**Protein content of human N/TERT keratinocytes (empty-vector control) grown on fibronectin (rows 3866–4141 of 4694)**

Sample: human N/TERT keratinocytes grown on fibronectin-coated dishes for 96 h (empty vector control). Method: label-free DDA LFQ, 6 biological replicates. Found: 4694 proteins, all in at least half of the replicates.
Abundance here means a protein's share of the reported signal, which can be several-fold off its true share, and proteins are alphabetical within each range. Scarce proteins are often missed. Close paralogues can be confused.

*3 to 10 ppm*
ABAT (4-aminobutyrate aminotransferase, mitochondrial); ABHD12 (Lysophosphatidylserine lipase ABHD12); ACAD11 (Acyl-CoA dehydrogenase family member 11); ACAP2 (Arf-GAP with coiled-coil, ANK repeat and PH domain-containing protein 2); ACOX1 (Peroxisomal acyl-coenzyme A oxidase 1); ACP2 (Lysosomal acid phosphatase); ACSL1 (Long-chain-fatty-acid--CoA ligase 1); ALG11 (GDP-Man:Man(3)GlcNAc(2)-PP-Dol alpha-1,2-mannosyltransferase); ALG6 (Dolichyl pyrophosphate Man9GlcNAc2 alpha-1,3-glucosyltransferase); ALKBH5 (RNA demethylase ALKBH5); ANAPC5 (Anaphase-promoting complex subunit 5); ANKRD50 (Ankyrin repeat domain-containing protein 50); ANO6 (Anoctamin-6); APOO (MICOS complex subunit MIC26); APTX (Aprataxin); ARAP3 (Arf-GAP with Rho-GAP domain, ANK repeat and PH domain-containing protein 3).
ARFRP1 (ADP-ribosylation factor-related protein 1); ARIH2 (E3 ubiquitin-protein ligase ARIH2); ASH2L (Set1/Ash2 histone methyltransferase complex subunit ASH2); ASPSCR1 (Tether containing UBX domain for GLUT4); ATF7IP (Activating transcription factor 7-interacting protein 1); ATG9A (Autophagy-related protein 9A); AURKA (Aurora kinase A); AURKB (Aurora kinase B); BAZ2A (Bromodomain adjacent to zinc finger domain protein 2A); BCKDK (Branched-chain alpha-ketoacid dehydrogenase kinase); BLOC1S1 (Biogenesis of lysosome-related organelles complex 1 subunit 1); BMP2K (BMP-2-inducible protein kinase); BRAP (BRCA1-associated protein); BRAT1 (Integrator complex assembly factor BRAT1); BSDC1 (BSD domain-containing protein 1); C5orf22 (UPF0489 protein C5orf22).
C8orf33 (UPF0488 protein C8orf33); C8orf82 (UPF0598 protein C8orf82); CA12 (Carbonic anhydrase 12); CC2D1B (Coiled-coil and C2 domain-containing protein 1B); CCDC134 (Coiled-coil domain-containing protein 134); CCDC43 (Coiled-coil domain-containing protein 43); CCDC90B (Coiled-coil domain-containing protein 90B, mitochondrial); CD68 (Macrosialin); CDC34 (Ubiquitin-conjugating enzyme E2 R1); CDK2AP1 (Cyclin-dependent kinase 2-associated protein 1); CDS2 (Phosphatidate cytidylyltransferase 2); CEMIP2 (Cell surface hyaluronidase CEMIP2); CEP170B (Centrosomal protein of 170 kDa protein B); CGAS (Cyclic GMP-AMP synthase); CHAF1A (Chromatin assembly factor 1 subunit A); CHD2 (Chromodomain-helicase-DNA-binding protein 2).
CHD8 (Chromodomain-helicase-DNA-binding protein 8); CHMP2B (Charged multivesicular body protein 2b); CMC1 (COX assembly mitochondrial protein homolog); CMTR2 (Cap-specific mRNA (nucleoside-2'-O-)-methyltransferase 2); CNTN1 (Contactin-1); COA6 (Cytochrome c oxidase assembly factor 6 homolog); COBLL1 (Cordon-bleu protein-like 1); COIL (Coilin); COL12A1 (Collagen alpha-1(XII) chain); CPSF4 (Cleavage and polyadenylation specificity factor subunit 4); CTH (Cystathionine gamma-lyase); DAXX (Death domain-associated protein 6); DDX51 (ATP-dependent RNA helicase DDX51); DDX55 (ATP-dependent RNA helicase DDX55); DGKH (Diacylglycerol kinase eta); DICER1 (Endoribonuclease Dicer).
DNAJB2 (DnaJ homolog subfamily B member 2); DNAJC17 (DnaJ homolog subfamily C member 17); DOCK6 (Dedicator of cytokinesis protein 6); DPYSL4 (Dihydropyrimidinase-related protein 4); DYNLT3 (Dynein light chain Tctex-type 3); EHBP1L1 (EH domain-binding protein 1-like protein 1); EHMT1 (Histone-lysine N-methyltransferase EHMT1); EIF1B (Eukaryotic translation initiation factor 1b); ELOA (Elongin-A); EPN2 (Epsin-2); EPN3 (Epsin-3); ERCC2 (General transcription and DNA repair factor IIH helicase subunit XPD); ERI1 (3'-5' exoribonuclease 1); ERI3 (ERI1 exoribonuclease 3); FAM120B (Constitutive coactivator of peroxisome proliferator-activated receptor gamma); FANCD2 (Fanconi anemia group D2 protein).
FNBP1L (Formin-binding protein 1-like); FUCA1 (Tissue alpha-L-fucosidase); FUNDC2 (FUN14 domain-containing protein 2); FXN (Frataxin, mitochondrial); GABPA (GA-binding protein alpha chain); GALNT6 (Polypeptide N-acetylgalactosaminyltransferase 6); GDAP1 (Ganglioside-induced differentiation-associated protein 1); GET4 (Golgi to ER traffic protein 4 homolog); GNG10 (Guanine nucleotide-binding protein G(I)/G(S)/G(O) subunit gamma-10); GOLPH3L (Golgi phosphoprotein 3-like); GPATCH8 (G patch domain-containing protein 8); GRK2 (Beta-adrenergic receptor kinase 1); GSKIP (GSK3B-interacting protein); GTF2B (Transcription initiation factor IIB); GTF2H1 (General transcription factor IIH subunit 1); GTF2H2C/GTF2H2 (General transcription factor IIH subunit 2-like protein).
GTF3C2 (General transcription factor 3C polypeptide 2); GTF3C3 (General transcription factor 3C polypeptide 3); H6PD (GDH/6PGL endoplasmic bifunctional protein); HERC5 (E3 ISG15--protein ligase HERC5); HMCES (Abasic site processing protein HMCES); HMG20A (High mobility group protein 20A); HPF1 (Histone PARylation factor 1); HS2ST1 (Heparan sulfate 2-O-sulfotransferase 1); HSDL1 (Inactive hydroxysteroid dehydrogenase-like protein 1); ICMT (Protein-S-isoprenylcysteine O-methyltransferase); IFI30 (Gamma-interferon-inducible lysosomal thiol reductase); IKBKG (NF-kappa-B essential modulator); IL1RN (Interleukin-1 receptor antagonist protein); IMPACT (Protein IMPACT); INPP1 (Inositol polyphosphate 1-phosphatase); IRAK1 (Interleukin-1 receptor-associated kinase 1).
JAG1 (Protein jagged-1); JMJD6 (Bifunctional arginine demethylase and lysyl-hydroxylase JMJD6); JUND (Transcription factor JunD); KCTD14 (BTB/POZ domain-containing protein KCTD14); KIAA2013 (Uncharacterized protein KIAA2013); KIF1C (Kinesin-like protein KIF1C); LAMA5 (Laminin subunit alpha-5); LCLAT1 (Lysocardiolipin acyltransferase 1); LIG4 (DNA ligase 4); LPCAT3 (Lysophospholipid acyltransferase 5); LPIN3 (Phosphatidate phosphatase LPIN3); LTBP1 (Latent-transforming growth factor beta-binding protein 1); LYPLAL1 (Lysophospholipase-like protein 1); MADD (MAP kinase-activating death domain protein); MAN1B1 (Endoplasmic reticulum mannosyl-oligosaccharide 1,2-alpha-mannosidase); MAP3K7 (Mitogen-activated protein kinase kinase kinase 7).
MAPK8 (Mitogen-activated protein kinase 8); MAPRE2 (Microtubule-associated protein RP/EB family member 2); MARCKSL1 (MARCKS-related protein); MED1 (Mediator of RNA polymerase II transcription subunit 1); MED17 (Mediator of RNA polymerase II transcription subunit 17); MEPCE (7SK snRNA methylphosphate capping enzyme); METTL2A (tRNA N(3)-cytidine methyltransferase METTL2A); MICOS13 (MICOS complex subunit MIC13); MICU2 (Calcium uptake protein 2, mitochondrial); MIOS (GATOR2 complex protein MIOS); MORF4L1 (Mortality factor 4-like protein 1); MOSPD2 (Motile sperm domain-containing protein 2); MRGBP (MRG/MORF4L-binding protein); MRPL27 (Large ribosomal subunit protein bL27m); MRPL51 (Large ribosomal subunit protein mL51); MRPL58 (Large ribosomal subunit protein mL62).
MRPS15 (Small ribosomal subunit protein uS15m); MT-ATP8 (ATP synthase F(0) complex subunit 8); MT-CO3 (Cytochrome c oxidase subunit 3); MT-ND1 (NADH-ubiquinone oxidoreductase chain 1); MT-ND5 (NADH-ubiquinone oxidoreductase chain 5); MTM1 (Myotubularin); MTMR9 (Myotubularin-related protein 9); MYL9 (Myosin regulatory light polypeptide 9); NANP (N-acylneuraminate-9-phosphatase); NBN (Nibrin); NCAPD3 (Condensin-2 complex subunit D3); NCK2 (Cytoplasmic protein NCK2); NDUFB1 (NADH dehydrogenase [ubiquinone] 1 beta subcomplex subunit 1); NDUFB7 (NADH dehydrogenase [ubiquinone] 1 beta subcomplex subunit 7); NDUFS7 (NADH dehydrogenase [ubiquinone] iron-sulfur protein 7, mitochondrial); NECTIN1 (Nectin-1).
NFXL1 (NF-X1-type zinc finger protein NFXL1); NME3 (Nucleoside diphosphate kinase 3); NOA1 (Nitric oxide-associated protein 1); NOL3 (Nucleolar protein 3); ORMDL2 (ORM1-like protein 2); PAIP2 (Polyadenylate-binding protein-interacting protein 2); PAPSS2 (Bifunctional 3'-phosphoadenosine 5'-phosphosulfate synthase 2); PARP12 (Protein mono-ADP-ribosyltransferase PARP12); PCSK9 (Proprotein convertase subtilisin/kexin type 9); PDZD11 (PDZ domain-containing protein 11); PEDS1 (Plasmanylethanolamine desaturase 1); PGGT1B (Geranylgeranyl transferase type-1 subunit beta); PGM2L1 (Glucose 1,6-bisphosphate synthase); PHF14 (PHD finger protein 14); PHKA1 (Phosphorylase b kinase regulatory subunit alpha, skeletal muscle isoform); PHKB (Phosphorylase b kinase regulatory subunit beta).
PI4KB (Phosphatidylinositol 4-kinase beta); PIGG (GPI ethanolamine phosphate transferase 2, catalytic subunit); PIP4K2B (Phosphatidylinositol 5-phosphate 4-kinase type-2 beta); PLD3 (5'-3' exonuclease PLD3); PLEKHG3 (Pleckstrin homology domain-containing family G member 3); PLXNA2 (Plexin-A2); POLR1E (DNA-directed RNA polymerase I subunit RPA49); POLR3B (DNA-directed RNA polymerase III subunit RPC2); POM121C (Nuclear envelope pore membrane protein POM 121C); POMP (Proteasome maturation protein); PPHLN1 (Periphilin-1); PPL (Periplakin); PPP6R1 (Serine/threonine-protein phosphatase 6 regulatory subunit 1); PRXL2B (Prostamide/prostaglandin F synthase); PTGS2 (Prostaglandin G/H synthase 2); PTK2B (Protein-tyrosine kinase 2-beta).
PTP4A2 (Protein tyrosine phosphatase type IVA 2); PTPRK (Receptor-type tyrosine-protein phosphatase kappa); QSOX2 (Sulfhydryl oxidase 2); RAB25 (Ras-related protein Rab-25); RAB43 (Ras-related protein Rab-43); RABEP2 (Rab GTPase-binding effector protein 2); RABEPK (Rab9 effector protein with kelch motifs); RALGAPB (Ral GTPase-activating protein subunit beta); RANBP9 (Ran-binding protein 9); RAP1A (Ras-related protein Rap-1A); RBBP6 (E3 ubiquitin-protein ligase RBBP6); REEP3 (Receptor expression-enhancing protein 3); RETREG3 (Reticulophagy regulator 3); REXO4 (RNA exonuclease 4); RINT1 (RAD50-interacting protein 1); RMDN3 (Regulator of microtubule dynamics protein 3).
RMND1 (Required for meiotic nuclear division protein 1 homolog); RNF14 (E3 ubiquitin-protein ligase RNF14); RNF181 (E3 ubiquitin-protein ligase RNF181); RNF214 (RING finger protein 214); RNF31 (E3 ubiquitin-protein ligase RNF31); RP2 (Protein XRP2); RRM2B (Ribonucleoside-diphosphate reductase subunit M2 B); RSRC2 (Arginine/serine-rich coiled-coil protein 2); SAMD4B (Protein Smaug homolog 2); SCAF1 (Splicing factor, arginine/serine-rich 19); SCAF11 (Protein SCAF11); SCFD2 (Sec1 family domain-containing protein 2); SCO2 (Protein SCO2 homolog, mitochondrial); SDC4 (Syndecan-4); SDHAF2 (Succinate dehydrogenase assembly factor 2, mitochondrial); SELENOS (Selenoprotein S).
SEMA4B (Semaphorin-4B); SH3BP4 (SH3 domain-binding protein 4); SIPA1L3 (Signal-induced proliferation-associated 1-like protein 3); SLC20A2 (Sodium-dependent phosphate transporter 2); SMG9 (Nonsense-mediated mRNA decay factor SMG9); SNAP29 (Synaptosomal-associated protein 29); SNCG (Gamma-synuclein); SNX7 (Sorting nexin-7); SNX8 (Sorting nexin-8); SP1 (Transcription factor Sp1); SPAG1 (Sperm-associated antigen 1); SPARC (SPARC); SPECC1 (Cytospin-B); SPRYD4 (SPRY domain-containing protein 4); SRGAP2/SRGAP2C (SLIT-ROBO Rho GTPase-activating protein 2); STARD5 (StAR-related lipid transfer protein 5).
STK38L (Serine/threonine-protein kinase 38-like); STON2 (Stonin-2); STRIP1/STRIP2 (Striatin-interacting protein 1); STX16 (Syntaxin-16); STX18 (Syntaxin-18); TACC3 (Transforming acidic coiled-coil-containing protein 3); TAMM41 (Phosphatidate cytidylyltransferase, mitochondrial); TCP11L1 (T-complex protein 11-like protein 1); TEAD1 (Transcriptional enhancer factor TEF-1); TEX2 (Testis-expressed protein 2); TFB1M (Dimethyladenosine transferase 1, mitochondrial); TGFB1I1 (Transforming growth factor beta-1-induced transcript 1 protein); THG1L (Probable tRNA(His) guanylyltransferase); TIMM29 (Mitochondrial import inner membrane translocase subunit Tim29); TMEM11 (Transmembrane protein 11, mitochondrial); TNS3 (Tensin-3).
TOE1 (Target of EGR1 protein 1); TRAF6 (TNF receptor-associated factor 6); TRAPPC8 (Trafficking protein particle complex subunit 8); TSSC4 (U5 small nuclear ribonucleoprotein TSSC4); TTK (Dual specificity protein kinase TTK); UACA (Uveal autoantigen with coiled-coil domains and ankyrin repeats); UBE2S (Ubiquitin-conjugating enzyme E2 S); VPS26C (Vacuolar protein sorting-associated protein 26C); VPS37B (Vacuolar protein sorting-associated protein 37B); VPS39 (Vam6/Vps39-like protein); VWA8 (von Willebrand factor A domain-containing protein 8); WDR13 (WD repeat-containing protein 13); WDR47 (WD repeat-containing protein 47); WDR48 (WD repeat-containing protein 48); WNK3 (Serine/threonine-protein kinase WNK3); ZC3H7B (Zinc finger CCCH domain-containing protein 7B).
ZFP36L1 (mRNA decay activator protein ZFP36L1); ZNF24 (Zinc finger protein 24); ZNF706 (Zinc finger protein 706); ZNFX1 (NFX1-type zinc finger-containing protein 1).